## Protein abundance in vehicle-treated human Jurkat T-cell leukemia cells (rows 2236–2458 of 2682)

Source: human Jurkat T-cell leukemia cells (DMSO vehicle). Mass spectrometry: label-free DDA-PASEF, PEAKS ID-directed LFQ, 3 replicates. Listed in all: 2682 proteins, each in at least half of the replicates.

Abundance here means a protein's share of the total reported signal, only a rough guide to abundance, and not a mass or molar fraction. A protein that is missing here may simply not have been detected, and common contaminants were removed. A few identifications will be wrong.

Rank	Gene	Protein id	Share (ppm)	Seen in
2236	SRPK1	Q96SB4	11	3/3
2237	MCCC1	Q96RQ3	11	3/3
2238	UBE3A	Q05086	11	3/3
2239	NOC2L	Q9Y3T9	10	3/3
2240	SURF2	Q15527	10	2/3
2241	RMDN1	Q96DB5	10	3/3
2242	SHOC2	Q9UQ13	10	3/3
2243	BRD1	O95696	10	3/3
2244	THNSL1	Q8IYQ7	10	3/3
2245	ENDOD1	O94919	10	3/3
2246	WASHC3	Q9Y3C0	10	3/3
2247	STK24	Q9Y6E0	10	3/3
2248	AQR	O60306	10	3/3
2249	BAZ2A	Q9UIF9	10	3/3
2250	PDLIM5	Q96HC4	10	3/3
2251	SRPRB	Q9Y5M8	10	3/3
2252	GFPT1	Q06210	10	2/3
2253	BRAP	Q7Z569	10	3/3
2254	KAT7	O95251	10	2/3
2255	CNOT3	O75175	10	2/3
2256	PDLIM7	Q9NR12	10	3/3
2257	DLG1	Q12959	10	3/3
2258	INIP	Q9NRY2	10	3/3
2259	ERAP1	Q9NZ08	10	3/3
2260	BSDC1	Q9NW68	10	3/3
2261	SMAD2	Q15796	10	3/3
2262	ARID1B	Q8NFD5	10	3/3
2263	NPC2	P61916	10	3/3
2264	AGK	Q53H12	10	3/3
2265	NDUFA6	P56556	10	3/3
2266	GTF3A	Q92664	10	3/3
2267	EDC3	Q96F86	10	3/3
2268	CYB5R4	Q7L1T6	10	3/3
2269	SRSF9	Q13242	10	3/3
2270	SPAG5	Q96R06	9.9	2/3
2271	FKBP7	Q9Y680	9.9	3/3
2272	ITPK1	Q13572	9.9	3/3
2273	FASTKD2	Q9NYY8	9.9	3/3
2274	UBR1	Q8IWV7	9.9	3/3
2275	RBM6	P78332	9.9	3/3
2276	IPO8	O15397	9.8	3/3
2277	PREPL	Q4J6C6	9.8	3/3
2278	NMI	Q13287	9.8	2/3
2279	FDPS	P14324	9.8	2/3
2280	ABCB10	Q9NRK6	9.7	2/3
2281	UTP6	Q9NYH9	9.6	2/3
2282	PBRM1	Q86U86	9.6	3/3
2283	ABCF3	Q9NUQ8	9.6	3/3
2284	RBM27	Q9P2N5	9.5	3/3
2285	MVD	P53602	9.5	3/3
2286	AKT2	P31751	9.5	2/3
2287	CYFIP2	Q96F07	9.5	3/3
2288	PRMT7	Q9NVM4	9.5	3/3
2289	LRBA	P50851	9.5	3/3
2290	INTS9	Q9NV88	9.5	3/3
2291	AP2A2	O94973	9.5	3/3
2292	DGKA	P23743	9.4	3/3
2293	VARS2	Q5ST30	9.4	3/3
2294	TIGAR	Q9NQ88	9.4	2/3
2295	SDCBP	O00560	9.4	2/3
2296	OGFR	Q9NZT2	9.4	3/3
2297	TRIM33	Q9UPN9	9.4	2/3
2298	EXOSC3	Q9NQT5	9.3	3/3
2299	DDX59	Q5T1V6	9.3	2/3
2300	ATP6V1E2	Q96A05	9.3	3/3
2301	SAAL1	Q96ER3	9.2	3/3
2302	MIA3	Q5JRA6	9.2	3/3
2303	UBL4A	P11441	9.2	3/3
2304	NOP9	Q86U38	9.1	3/3
2305	CC2D1B	Q5T0F9	9.1	3/3
2306	OSBPL11	Q9BXB4	9.1	2/3
2307	GOLGA2	Q08379	9.1	3/3
2308	PHIP	Q8WWQ0	9.1	3/3
2309	PTPN2	P17706	9	3/3
2310	AKT1	P31749	9	3/3
2311	ALG5	Q9Y673	8.9	3/3
2312	CHMP7	Q8WUX9	8.9	2/3
2313	DNAJC10	Q8IXB1	8.9	3/3
2314	AMPD2	Q01433	8.9	2/3
2315	GSTM2	P28161	8.9	3/3
2316	WDR46	O15213	8.8	3/3
2317	ATP6V1C1	P21283	8.8	3/3
2318	SEPTIN11	Q9NVA2	8.8	3/3
2319	NFXL1	Q6ZNB6	8.8	2/3
2320	INTS13	Q9NVM9	8.7	2/3
2321	TLE3	Q04726	8.7	3/3
2322	MMAB	Q96EY8	8.7	3/3
2323	CXorf38	Q8TB03	8.7	3/3
2324	DPF2	Q92785	8.7	3/3
2325	ARIH2	O95376	8.6	3/3
2326	SPEN	Q96T58	8.6	3/3
2327	GLIPR2	Q9H4G4	8.6	2/3
2328	CCNB2	O95067	8.6	3/3
2329	SPAG9	O60271	8.6	3/3
2330	FGD3	Q5JSP0	8.6	2/3
2331	UIMC1	Q96RL1	8.6	2/3
2332	RSF1	Q96T23	8.5	3/3
2333	TRAPPC8	Q9Y2L5	8.5	3/3
2334	GOLGA4	Q13439	8.5	3/3
2335	ATXN2	Q99700	8.5	2/3
2336	RNF2	Q99496	8.5	3/3
2337	PRIM2	P49643	8.5	3/3
2338	NOL8	Q76FK4	8.5	3/3
2339	EEFSEC	P57772	8.4	3/3
2340	POLR2G	P62487	8.4	3/3
2341	ACBD3	Q9H3P7	8.4	3/3
2342	CRIPT	Q9P021	8.4	3/3
2343	ABRAXAS2	Q15018	8.4	3/3
2344	THAP11	Q96EK4	8.3	2/3
2345	LIN54	Q6MZP7	8.3	3/3
2346	PPIL4	Q8WUA2	8.3	2/3
2347	RAB2A	P61019	8.2	2/3
2348	SRPRA	P08240	8.2	3/3
2349	BAG5	Q9UL15	8.2	3/3
2350	CCT6B	Q92526	8.2	2/3
2351	PIP4K2C	Q8TBX8	8.2	3/3
2352	CUSTOS	Q96C57	8.1	3/3
2353	NBAS	A2RRP1	8.1	3/3
2354	CNOT10	Q9H9A5	8.1	3/3
2355	CDC7	O00311	8.1	3/3
2356	STX17	P56962	8.1	3/3
2357	WDR11	Q9BZH6	8	3/3
2358	DHRS4	Q9BTZ2	8	2/3
2359	HEXIM1	O94992	8	3/3
2360	IVNS1ABP	Q9Y6Y0	8	2/3
2361	CYTH1	Q15438	8	3/3
2362	PHRF1	Q9P1Y6	8	3/3
2363	CCDC9	Q9Y3X0	7.9	3/3
2364	NRBP1	Q9UHY1	7.9	3/3
2365	ZEB1	P37275	7.9	3/3
2366	NAA16	Q6N069	7.9	2/3
2367	TRIM21	P19474	7.8	2/3
2368	PEPD	P12955	7.8	3/3
2369	MORC3	Q14149	7.8	3/3
2370	GNL3L	Q9NVN8	7.8	3/3
2371	SPTLC1	O15269	7.8	3/3
2372	UBR2	Q8IWV8	7.8	3/3
2373	GLTP	Q9NZD2	7.7	3/3
2374	NUF2	Q9BZD4	7.7	2/3
2375	ASPM	Q8IZT6	7.7	3/3
2376	ATP2A3	Q93084	7.6	3/3
2377	ZMYM4	Q5VZL5	7.6	3/3
2378	ZC3H11B	A0A1B0GTU1	7.6	3/3
2379	VPS26A	O75436	7.6	3/3
2380	GABARAP	O95166	7.5	2/3
2381	IP6K1	Q92551	7.5	3/3
2382	EMC2	Q15006	7.5	3/3
2383	BICD1	Q96G01	7.5	2/3
2384	E2F3	O00716	7.5	2/3
2385	CCDC59	Q9P031	7.5	3/3
2386	CIP2A	Q8TCG1	7.5	2/3
2387	AP2B1	P63010	7.5	3/3
2388	COX6B1	P14854	7.5	2/3
2389	CHEK2	O96017	7.5	3/3
2390	ERBIN	Q96RT1	7.5	2/3
2391	PPIF	P30405	7.5	2/3
2392	HAUS1	Q96CS2	7.4	2/3
2393	FSAF1	Q8NDD1	7.4	3/3
2394	DGCR8	Q8WYQ5	7.4	2/3
2395	CA8	P35219	7.3	3/3
2396	CEP55	Q53EZ4	7.3	3/3
2397	TGS1	Q96RS0	7.3	3/3
2398	SCRN3	Q0VDG4	7.3	2/3
2399	KIF13B	Q9NQT8	7.3	2/3
2400	WASHC2C	Q9Y4E1	7.3	3/3
2401	SPDL1	Q96EA4	7.3	3/3
2402	SUZ12	Q15022	7.3	3/3
2403	MTF2	Q9Y483	7.3	2/3
2404	NIPSNAP3A	Q9UFN0	7.2	2/3
2405	MRPL15	Q9P015	7.1	3/3
2406	SPATS2	Q86XZ4	7.1	2/3
2407	RBBP5	Q15291	7.1	3/3
2408	ARMT1	Q9H993	7.1	2/3
2409	IFIT5	Q13325	7.1	3/3
2410	ESCO2	Q56NI9	7.1	3/3
2411	GSE1	Q14687	7	2/3
2412	CDC73	Q6P1J9	7	3/3
2413	FKBP5	Q13451	7	3/3
2414	ARFGEF1	Q9Y6D6	7	2/3
2415	EXOSC8	Q96B26	7	2/3
2416	TTF2	Q9UNY4	7	3/3
2417	ETFDH	Q16134	6.9	3/3
2418	NCAPD3	P42695	6.9	3/3
2419	HIRA	P54198	6.9	3/3
2420	MPHOSPH8	Q99549	6.9	3/3
2421	WNK1	Q9H4A3	6.9	3/3
2422	ZNF609	O15014	6.8	3/3
2423	OSBPL3	Q9H4L5	6.8	3/3
2424	BUB1	O43683	6.8	3/3
2425	AP2A1	O95782	6.8	3/3
2426	NOP10	Q9NPE3	6.8	2/3
2427	PTCD3	Q96EY7	6.7	3/3
2428	MBD2	Q9UBB5	6.7	3/3
2429	ZZEF1	O43149	6.7	3/3
2430	CXCR4	P61073	6.7	2/3
2431	GABPB1	Q06547	6.7	2/3
2432	MYO1B	O43795	6.6	2/3
2433	CRACR2A	Q9BSW2	6.6	2/3
2434	ATL2	Q8NHH9	6.6	3/3
2435	MAGOH	P61326	6.6	2/3
2436	DNTTIP1	Q9H147	6.6	2/3
2437	POLA1	P09884	6.6	3/3
2438	CENPX	A8MT69	6.5	3/3
2439	SENP1	Q9P0U3	6.5	2/3
2440	NUP133	Q8WUM0	6.5	3/3
2441	ATP1A3	P13637	6.5	3/3
2442	EXOC5	O00471	6.5	2/3
2443	PSMA8	Q8TAA3	6.5	3/3
2444	USP13	Q92995	6.4	3/3
2445	PTPN23	Q9H3S7	6.4	2/3
2446	MRPS18A	Q9NVS2	6.4	3/3
2447	ZMYM2	Q9UBW7	6.3	3/3
2448	PLEKHA1	Q9HB21	6.3	3/3
2449	RAB5A	P20339	6.3	2/3
2450	RBM7	Q9Y580	6.3	3/3
2451	SPAG1	Q07617	6.3	3/3
2452	RGS14	O43566	6.3	3/3
2453	WASHC2A	Q641Q2	6.3	3/3
2454	ISG20L2	Q9H9L3	6.3	3/3
2455	IREB2	P48200	6.3	2/3
2456	HMMR	O75330	6.2	3/3
2457	TIMM50	Q3ZCQ8	6.2	2/3
2458	ATG7	O95352	6.2	2/3